CSNK1D Casein kinase 1 delta, Chlorocebus sabaeus

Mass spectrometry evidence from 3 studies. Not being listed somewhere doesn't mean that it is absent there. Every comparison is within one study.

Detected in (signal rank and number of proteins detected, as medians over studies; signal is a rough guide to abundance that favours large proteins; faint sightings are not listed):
- COS-7 cells — #1900 of 7900 (1 study)
- Vero E6 cells (Chlorocebus sabaeus with Severe acute respiratory syndrome coronavirus 2) — #2000 of 4300 (1 study)
- Vero E6 cells — #2300 of 4000 (1 study)

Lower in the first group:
- SARS-CoV-2 infection (24 h) vs mock, in Vero E6 African green monkey kidney cells: 1.5-fold (n=3)